SCO2138 (Uncharacterized protein), Streptomyces coelicolor

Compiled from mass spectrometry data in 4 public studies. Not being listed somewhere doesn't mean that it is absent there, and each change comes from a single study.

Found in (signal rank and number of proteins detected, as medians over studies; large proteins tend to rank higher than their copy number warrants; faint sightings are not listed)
cultured cells: #980 of 1900 (4 studies, 620 to 1200)

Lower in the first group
strain 2H1A vs wild type, in Streptomyces coelicolor colonies grown on SFM agar: 3.4x (n=3)
strain 2H1I vs wild type, in Streptomyces coelicolor colonies grown on SFM agar: 4.2x (n=3)
strain 8H1B vs wild type, in Streptomyces coelicolor colonies grown on SFM agar: 3x (n=3)
strain 9H1A vs wild type, in Streptomyces coelicolor colonies grown on SFM agar: 3.6x (n=3)
strain 9H1B vs wild type, in Streptomyces coelicolor colonies grown on SFM agar: 2.9x (n=3)